Homo sapiens FAM117B – Protein FAM117B

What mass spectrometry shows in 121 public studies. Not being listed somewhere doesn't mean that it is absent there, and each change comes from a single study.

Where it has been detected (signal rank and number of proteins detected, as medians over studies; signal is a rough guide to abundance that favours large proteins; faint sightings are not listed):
  melanoma cells; rank 670 of 7400 (1 study)
  adrenal gland; rank 1100 of 6300 (1 study)
  skeletal muscle; rank 1800 of 5100 (1 study)
  choroid plexus organoids; rank 2600 of 6300 (1 study)
  medulloblastoma; rank 3600 of 8200 (1 study)
  cortical organoids; rank 3100 of 6100 (1 study)
  medulloblastoma tumor; rank 3600 of 8300 (1 study)
  MOLT-4 cells; rank 3100 of 5600 (2 studies, 2600 to 3500)
  iPSC-derived neurons; rank 4000 of 8200 (2 studies, 2900 to 5000)
  U2OS cells; rank 4100 of 8700 (1 study)
  Huh7 cells; rank 3800 of 7200 (1 study)
  T-REx-293 cells; rank 4400 of 8900 (1 study)
  iPSC-derived neuronal cells; rank 4100 of 7600 (1 study)
  VCaP cells; rank 3700 of 6300 (2 studies, 3500 to 3900)
  D283 Med cells; rank 4600 of 9600 (1 study)
  colon organoids; rank 4000 of 6800 (1 study)
  MIA PaCa-2 cells; rank 3800 of 6100 (1 study)
  VL-17A cells; rank 3800 of 6100 (1 study)
  LNCaP cells; rank 4600 of 8800 (1 study)
  induced pluripotent stem cells; rank 4500 of 7900 (7 studies, 3600 to 5400)
  HAP1 cells; rank 4700 of 8600 (3 studies, 4000 to 5300)
  PC-3 cells; rank 4700 of 8300 (2 studies, 4500 to 4900)
  intestinal organoid monolayers (Homo sapiens with microbial community); rank 4100 of 6300 (1 study)
  induced neurons; rank 4800 of 8000 (2 studies, 4100 to 5400)
  iPSC-derived dopaminergic neurons; rank 5000 of 8800 (1 study)
  HEK293T cells; rank 4800 of 8100 (7 studies, 2400 to 5900)
  embryonic stem cells; rank 5200 of 9000 (3 studies, 4700 to 5600)
  Jurkat cells; rank 4800 of 7600 (4 studies, 4400 to 5500)
  HT-29 cells; rank 5200 of 9100 (3 studies, 4600 to 6700)
  HEK293 cells; rank 4900 of 7900 (8 studies, middle half 3900 to 5400)
  iPSC-derived endothelial cells; rank 4500 of 6700 (1 study)
  trophectoderm-like cells; rank 5200 of 8600 (1 study)
  PANC-1 cells; rank 5200 of 8600 (1 study)
  cerebral organoids; rank 4900 of 7500 (3 studies, 1800 to 4900)
  MEL202 R625G-DEG cells; rank 5000 of 7900 (1 study)
  A2780 cells; rank 5000 of 7600 (2 studies, 4600 to 5300)
  foreskin fibroblasts; rank 5500 of 9000 (1 study)
  MD55A3 cells; rank 5100 of 7700 (1 study)
  lymphoma cell lines; rank 5700 of 9100 (1 study)
  SH-SY5Y cells; rank 5800 of 9400 (5 studies, 4400 to 6200)
  prostate cancer cells; rank 5900 of 9600 (1 study)
  HepG2 cells; rank 5400 of 8100 (4 studies, 5100 to 5700)
  HMC3 cells; rank 5500 of 8200 (1 study)
  A549 cells; rank 5900 of 9400 (2 studies, 5700 to 6100)
  iPSC-derived neural cells; rank 5500 of 8300 (1 study)
  iPSC-derived cardiomyocytes; rank 5800 of 8600 (2 studies, 4100 to 7400)
  embryoid bodies; rank 6100 of 9500 (1 study)
  SEM cells; rank 5700 of 8100 (1 study)
  NALM-6 cells; rank 5700 of 8100 (1 study)
  MDA-MB-468 cells; rank 6700 of 11000 (1 study)
  Merkel cell carcinoma xenograft tumor (Homo sapiens with Mus musculus); rank 6600 of 11000 (1 study)
  LS180 cells; rank 7400 of 11000 (1 study)

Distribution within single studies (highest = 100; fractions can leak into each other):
  haematopoietic and lymphoid cancer cell lines 100, autonomic ganglia cancer cell lines 84, large intestine cancer cell lines 81, bone cancer cell lines 75, down to biliary tract cancer cell lines 30
  HCC1187 cells 100, MCF7 cells 78, HCC1569 cells 77, LCC2 cells 75, down to BT-549 cells 46
  BT-20 cells 100, MDA-MB-157 cells 97, MCF7 cells 81, CAL-51 cells 74, down to T47D cells 35
  HCC1599 cells 100, MDA-MB-468 cells 91, SUM185PE cells 84, MDA-MB-453 cells 72, down to BT-549 cells 49
  DND-41 cells 100, Jurkat cells 90, MOLT-13 cells 87, PF-382 cells 84, down to TALL-104 cells 23

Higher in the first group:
  22Rv1 prostate cancer cells vs benign RWPE-1 cells, both in MEM [human 22Rv1 prostate cancer cells vs human RWPE-1 benign prostate epithelial cells]: 1.8-fold (n=3)
  interferon gamma vs untreated [cultured human brain endothelial cells]: 2.2-fold (n=3)
  cortical organoids (IDMA medium) vs undifferentiated iPSCs [10-week cortical organoids differentiated from human induced pluripotent stem cells vs human induced pluripotent stem cells (UCLiOO017-A-1 line)]: 3.2-fold (n=3)
  invasive carcinoma vs FOXJ1-negative epithelium [laser-microdissected epithelial cells from human fallopian tube lesions and high-grade serous carcinoma]: 2.3-fold (n=6)
  5 µM FRB44 vs untreated [patient-derived GNS166 glioma stem cells cultured as adherent neural stem cell cultures]: 1.9-fold (n=4)
  5 µM FRB56 vs untreated [patient-derived GNS166 glioma stem cells cultured as adherent neural stem cell cultures]: 1.9-fold (n=4)
  gefitinib-resistant HCC827/GR vs parental HCC827 [human HCC827 lung adenocarcinoma cells]: 1.5-fold (n=3)
  serum starvation (0.01% FBS, 1 day) vs complete medium [proliferative early-passage human IMR90 lung fibroblasts]: 2.1-fold (n=3)
  8 uM Bortezomib (4 h) vs untreated, proliferative cells [human IMR90 lung fibroblasts]: 1.5-fold (n=4)
  iPSC 201B7 vs parental dermal fibroblasts [human induced pluripotent stem cells 201B7 vs human dermal fibroblasts HDF1388 in culture]: 6-fold (n=3)
  differentiation day 1 (24 h) vs proliferating myoblasts (day -1) [immortalized human KM155C25 skeletal muscle satellite cells]: 1.6-fold (n=3)
  differentiation day 2 (48 h) vs proliferating myoblasts (day -1) [immortalized human KM155C25 skeletal muscle satellite cells]: 1.8-fold (n=3)
  differentiation day 3 (72 h) vs proliferating myoblasts (day -1) [immortalized human KM155C25 skeletal muscle satellite cells]: 1.6-fold (n=3)
  differentiation day 4 (96 h) vs proliferating myoblasts (day -1) [immortalized human KM155C25 skeletal muscle satellite cells]: 1.7-fold (n=3)
  LNCaP prostate cancer cells vs benign RWPE-1 cells, both in MEM [human LNCaP prostate cancer cells vs human RWPE-1 benign prostate epithelial cells]: 1.7-fold (n=3)
  ALKAL2 with lorlatinib vs ALKAL2 alone, 24 h [human NB1 neuroblastoma cells]: 1.5-fold (n=2)
  IFN-γ (24 h) vs no IFN-γ, both with negative control siRNA [human NCI-H1944 lung adenocarcinoma cells]: 1.3-fold (n=3)
  IFN-γ (24 h) vs no IFN-γ, both with PTP4A1 siRNA [human NCI-H1944 lung adenocarcinoma cells]: 1.4-fold (n=3)
  IFN-γ (48 h) vs no IFN-γ, both with PTP4A1 siRNA [human NCI-H1944 lung adenocarcinoma cells]: 1.5-fold (n=3)
  RMC-7977 (24 h) vs DMSO [human PANC-1 pancreatic cancer cells]: 1.5-fold (n=3)
  RMC-7977 (168 h) vs DMSO [human PANC-1 pancreatic cancer cells]: 2.5-fold (n=3)
  PC3 prostate cancer cells vs benign RWPE-1 cells, both in MEM [human PC3 prostate cancer cells vs human RWPE-1 benign prostate epithelial cells]: 2.7-fold (n=3)
  differentiation for 10 days vs undifferentiated, wild type [human SH-SY5Y neuroblastoma cells]: 1.7-fold (n=3)
  VZV infection (48 h) vs uninfected [human SK-N-BE2 neuroblastoma cells]: 1.6-fold (n=12)

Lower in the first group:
  prototypic OROV BeAn infection vs mock [brain organoids derived from human induced pluripotent stem cells]: 1.9-fold (n=3)
  alpha variant SARS-CoV-2 (7 days) vs not infected [human Calu-3 lung adenocarcinoma cells]: 1.3-fold (n=3)
  embryoid bodies vs iPSCs [embryoid bodies differentiated from human hi12 iPSCs vs human hi12 induced pluripotent stem cells]: 1.7-fold (n=3)
  embryoid body differentiation vs undifferentiated stem cells [embryoid bodies differentiated from human HS980 embryonic stem cells vs human HS980 embryonic stem cells]: 1.8-fold (n=3)
  DMAC1 knockout vs wild type [human HEK293T cells]: 1.8-fold (n=3)
  10-fold excess cysteine vs complete medium (24 h) [human HEK293T cells]: 1.5-fold (n=4)
  MLN4924 vs DMSO in complete medium [human HEK293T cells]: 1.6-fold (n=4)
  MLN4924 vs DMSO in cysteine-free medium [human HEK293T cells]: 1.5-fold (n=4)
  diclofenac vs DMSO vehicle [human HepG2 hepatoma cells]: 1.6-fold (n=3)
  narciclasine (24 h) vs DMSO [human HMC3 microglial cells]: 2.2-fold (n=3)
  day 1 vs day 0 of neuronal differentiation [H9 human embryonic stem cells differentiating into induced neurons by NGN2 induction]: 1.9-fold (n=2)
  day 2 vs day 0 of neuronal differentiation [H9 human embryonic stem cells differentiating into induced neurons by NGN2 induction]: 2.6-fold (n=2)
  day 4 vs day 0 of neuronal differentiation [H9 human embryonic stem cells differentiating into induced neurons by NGN2 induction]: 2.7-fold (n=2)
  day 6 vs day 0 of neuronal differentiation [H9 human embryonic stem cells differentiating into induced neurons by NGN2 induction]: 2.1-fold (n=2); this study has 4 more such comparisons
  day 17 of differentiation vs day 0 [human induced pluripotent stem cells differentiated into keratinocytes in culture]: 1.9-fold (n=5)
  day 3 of neuronal differentiation vs undifferentiated iPSCs [human KOLF2.1J iPSCs differentiated into neurons in culture]: 1.8-fold (n=5)
  day 7 of neuronal differentiation vs undifferentiated iPSCs [human KOLF2.1J iPSCs differentiated into neurons in culture]: 1.7-fold (n=5)
  day 5 vs day 0 of doxycycline-induced NGN3 differentiation [human NGN3-inducible iPSC-derived neurons (NGN3m line) differentiated in culture]: 2-fold (n=3)
  H1N1 (MOI 5, 5 days) vs mock infection [human iPSC-derived (KOLF2.1J) neurons differentiated for 21 days]: 1.8-fold (n=3)
  HSV-1 (MOI 0.1, 5 days) vs mock infection [human iPSC-derived (KOLF2.1J) neurons differentiated for 21 days]: 1.8-fold (n=3)
  HSV-1 (MOI 1, 5 days) vs mock infection [human iPSC-derived (KOLF2.1J) neurons differentiated for 21 days]: 3.1-fold (n=3)
  HSV-1 (MOI 5, 5 days) vs mock infection [human iPSC-derived (KOLF2.1J) neurons differentiated for 21 days]: 2.2-fold (n=3)
  day 11 of differentiation vs day 0 iPSCs [human Ff-I01 iPSCs differentiated into hepatocyte-like cells in 2D culture]: 2.9-fold (n=3)
  day 13 of differentiation vs day 0 iPSCs [human Ff-I01 iPSCs differentiated into hepatocyte-like cells in 2D culture]: 6.1-fold (n=3)
  day 17 of differentiation vs day 0 iPSCs [human Ff-I01 iPSCs differentiated into hepatocyte-like cells in 2D culture]: 10-fold (n=2)
  day 21 of differentiation vs day 0 iPSCs [human Ff-I01 iPSCs differentiated into hepatocyte-like cells in 2D culture]: 9.6-fold (n=3)
  activation for 18 h vs unstimulated [human Jurkat T cells]: 1.8-fold (n=3)
  chronic BRAF-inhibitor resistant vs parental, both DMSO-treated [human K029A melanoma cells]: 1.3-fold (n=3)
  10 nM R1881 vs ethanol vehicle [human LNCaP cells grown in charcoal-stripped serum medium]: 1.8-fold (n=3)
  tamoxifen-resistant (TAMR) vs parental, both serum-starved and unstimulated [human MCF7 breast cancer cells]: 2.1-fold (n=3)
  long-term estrogen deprivation vs parental regular medium [human MCF7 breast cancer cells]: 1.7-fold (n=3)
  doxycycline-induced CTTN knockdown vs uninduced [Mel-167 circulating melanoma tumor cell line with doxycycline-inducible CTTN shRNA]: 4-fold (n=3)
  E14 (1 µM, 18 h) vs DMSO [human MM.1S multiple myeloma cells]: 2.9-fold (n=4)
  doxycycline-induced CDS2 knockout vs DMSO vehicle [human OMM2.5 uveal melanoma cells expressing Cas9 with a doxycycline-inducible CDS2 sgRNA]: 1.5-fold (n=3)
  day 3 vs day 0 of neuronal induction, 2D culture [human ReNcell neural stem cells differentiated into neurons]: 1.4-fold (n=2)
  day 8 vs day 0 of neuronal induction, 3D culture [human ReNcell neural stem cells differentiated into neurons]: 1.5-fold (n=2)
  day 18 vs day 0 of neuronal induction, 3D culture [human ReNcell neural stem cells differentiated into neurons]: 1.8-fold (n=2)
  CTCF degradation by IAA (12 h) vs untreated [human SEM B-cell acute lymphoblastic leukemia cells carrying an auxin-inducible degron on CTCF]: 1.7-fold (n=3)
  CTCF degradation by IAA (24 h) vs untreated [human SEM B-cell acute lymphoblastic leukemia cells carrying an auxin-inducible degron on CTCF]: 2.5-fold (n=3)
  CTCF degradation by IAA (48 h) vs untreated [human SEM B-cell acute lymphoblastic leukemia cells carrying an auxin-inducible degron on CTCF]: 3-fold (n=3)
  1 nM R1881 for 14 h vs DMSO [human VCaP prostate cancer cells after 2 days in hormone-deprived medium]: 1.6-fold (n=3)

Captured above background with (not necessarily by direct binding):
  RAF1 catalytic domain-TurboID vs GFP-TurboID, both amino acid starved for 30 min [streptavidin pull-downs of biotinylated proteins from human cells with doxycycline-inducible TurboID fusions]: 2.2-fold (n=3)
  TurboID-SCAPER pull-down vs untagged cells, both with combretastatin A4 [streptavidin pull-downs of biotinylated proteins from human Flp-In T-REx HEK293 cells]: 3.4-fold (n=2)
  GFP-NRBP1 pull-down vs wild-type cells (no GFP), untreated [anti-GFP pull-downs from human HEK293 cells]: 5.3-fold (n=5, technical repeats)
  GFP-NRBP1 pull-down vs wild-type cells (no GFP), both treated with 0.5 M sorbitol for 30 min [anti-GFP pull-downs from human HEK293 cells]: 8.9-fold (n=5, technical repeats)
  PSMA4-BirA* pull-down vs BirA* alone [streptavidin pull-downs from human HEK293T (Flp-In T-REx 293) cells with tetracycline-induced expression of the biotin ligase BirA*, grown with biotin]: 4-fold (n=4)
  PSMC2-BirA* pull-down vs BirA* alone [streptavidin pull-downs from human HEK293T (Flp-In T-REx 293) cells with tetracycline-induced expression of the biotin ligase BirA*, grown with biotin]: 4.8-fold (n=4)
  TRMT112-BirA* pull-down vs BirA* alone [BioID streptavidin pull-downs from human HEK293T cells]: quantified only in TRMT112 WT (n=5)
  NUDT5 Y74F-3xFlag pull-down vs untagged control pull-down [anti-FLAG pull-downs from human HEK293T cells]: 2.3-fold (n=3, technical repeats)
  TurboID-CSN5 with biotin vs without biotin [streptavidin pull-downs from human RPMI8226 cells expressing TurboID-CSN5]: 3.1-fold (n=3)

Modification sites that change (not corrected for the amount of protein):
  S10 phosphorylation (Q6P1L5): 10 µM L41 (72 h) vs untreated [human U251 glioblastoma cells]: 3.5-fold lower (n=4)
  S10 phosphorylation (Q6P1L5): DYRK1A knockdown (doxycycline 72 h) vs same cells without doxycycline [human U251 glioblastoma cells carrying doxycycline-inducible shRNA]: 2.7-fold lower (n=4)
  S106 phosphorylation (Q6P1L5): 10% serum (10 min) vs untreated [human MIA PaCa-2 cells]: 500-fold lower (n=4)
  S136 phosphorylation (Q6P1L5): DYRK1A knockdown (doxycycline 72 h) vs same cells without doxycycline [human U251 glioblastoma cells carrying doxycycline-inducible shRNA]: 2.7-fold lower (n=4)
  S192 phosphorylation (Q6P1L5): vvDD-IL2 vaccinia virus infection vs mock [human PANC-1 pancreatic carcinoma cells]: 1.4-fold lower (n=4)
  S194 phosphorylation (Q6P1L5): 10% serum (10 min) vs untreated [human cardiac myocytes (HCM) in culture]: 6.9-fold lower (n=4)
  S194 phosphorylation (Q6P1L5): 10% serum (10 min) vs untreated [human DLD-1 cells]: 3.9-fold lower (n=4)
  S194 phosphorylation (Q6P1L5): MRTX1257 (24 h) vs DMSO [human NCI-H358 lung cancer cells]: 1.5-fold higher (n=4)
  S194 phosphorylation (Q6P1L5): MRTX1257 (24 h) vs DMSO [human MIA PaCa-2 pancreatic cancer cells]: 1.4-fold higher (n=4)
  S194 phosphorylation (Q6P1L5): DYRK1A(WT)-SFB overexpression vs parental [human RPE-1 retinal pigment epithelial cells]: 2.7-fold higher (n=4)
  S194 phosphorylation (Q6P1L5): kinase-dead DYRK1A(K188R)-SFB vs wild-type DYRK1A-SFB overexpression [human RPE-1 retinal pigment epithelial cells]: 3.3-fold lower (n=4)
  S209 phosphorylation (Q6P1L5): 10% serum (10 min) vs untreated [human DLD-1 cells]: 2.9-fold lower (n=4)
  S210 phosphorylation (Q6P1L5): 10% serum (10 min) vs untreated [human cardiac myocytes (HCM) in culture]: 2.7-fold lower (n=4)
  S273 phosphorylation (Q6P1L5): 10% serum (10 min) vs untreated [human HaCaT cells]: 1.9-fold higher (n=4)
  S273 phosphorylation (Q6P1L5): activation for 18 h vs unstimulated [human Jurkat T cells]: 1.5-fold lower (n=3)
  S273 phosphorylation (Q6P1L5): LB-100 (4 µM, 12 h) vs untreated [human SW-480 colorectal adenocarcinoma cells]: 1.6-fold higher (n=4)
  S307 phosphorylation (Q6P1L5): 10% serum (10 min) vs untreated [human cardiac myocytes (HCM) in culture]: 2.5-fold lower (n=4)
  S307 phosphorylation (Q6P1L5): 10% serum (10 min) vs untreated [human DLD-1 cells]: 1.9-fold lower (n=4)
  S391 phosphorylation (Q6P1L5): activation for 6 h vs unstimulated [human Jurkat T cells]: 1.8-fold lower (n=3)
  S391 phosphorylation (Q6P1L5): activation for 18 h vs unstimulated [human Jurkat T cells]: 2.3-fold lower (n=3)
  S412 phosphorylation (Q6P1L5): cisplatin for 24 h vs untreated, V5 control cells [human OVCAR5 ovarian cancer cells]: 2.3-fold higher (n=4)
  S412 phosphorylation (Q6P1L5): cisplatin for 24 h vs untreated, V5-CT45 cells [human OVCAR5 ovarian cancer cells]: 2-fold higher (n=4)
  S414 phosphorylation (Q6P1L5): cisplatin for 24 h vs untreated, V5 control cells [human OVCAR5 ovarian cancer cells]: 2.3-fold higher (n=4)
  S414 phosphorylation (Q6P1L5): cisplatin for 24 h vs untreated, V5-CT45 cells [human OVCAR5 ovarian cancer cells]: 1.8-fold higher (n=4)
  S449 phosphorylation (Q6P1L5): activation for 18 h vs unstimulated [human Jurkat T cells]: 2.2-fold lower (n=3)
  S484 phosphorylation (Q6P1L5): vvDD-IL2 vaccinia virus infection vs mock [human PANC-1 pancreatic carcinoma cells]: 1.4-fold higher (n=4)
  S53 phosphorylation (Q6P1L5): vvDD-IL2 vaccinia virus infection vs mock [human PANC-1 pancreatic carcinoma cells]: 2.4-fold lower (n=4)
  S53 phosphorylation (Q6P1L5): 4 days vs 0 min of differentiation [human pluripotent stem cells differentiating into cerebral organoids]: 1.5-fold lower (n=4)
  S93 phosphorylation (Q6P1L5): MRTX1257 (24 h) vs DMSO [human MIA PaCa-2 pancreatic cancer cells]: 2.2-fold higher (n=4)
  S93 phosphorylation (Q6P1L5): vvDD-IL2 vaccinia virus infection vs mock [human PANC-1 pancreatic carcinoma cells]: 1.3-fold lower (n=4)
  T105 phosphorylation (Q6P1L5): DYRK1A(WT)-SFB overexpression vs parental [human RPE-1 retinal pigment epithelial cells]: 2.4-fold higher (n=4)
  T105 phosphorylation (Q6P1L5): kinase-dead DYRK1A(K188R)-SFB vs wild-type DYRK1A-SFB overexpression [human RPE-1 retinal pigment epithelial cells]: 3.6-fold lower (n=4)
  T113 phosphorylation (Q6P1L5): 2 µM rosiglitazone vs solvent control [differentiated human SGBS adipocytes at day 12]: 1.7-fold higher (n=4)